== ZMO1456 Lysine exporter protein (LYSE/YGGA) in Zymomonas mobilis ==

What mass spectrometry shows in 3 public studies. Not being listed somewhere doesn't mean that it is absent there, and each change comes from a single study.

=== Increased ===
• Zymomonas mobilis ZM4 cells grown in rich medium with glucose | aerobic vs anaerobic growth, rich medium, stationary phase | 4.4-fold (n=3)

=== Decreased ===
• anaerobic minimal-medium cultures of Zymomonas mobilis ZM4 grown on glucose | 6 h vs first sample during ammonium-limited shift to N2 fixation | 2-fold (n=3)
• Zymomonas mobilis ZM4 cultures grown anaerobically | 50% hydrolysate vs minimal medium | 2-fold (n=3)
• Zymomonas mobilis ZM4 cultures grown anaerobically | 100% hydrolysate vs minimal medium | 2.2-fold (n=3)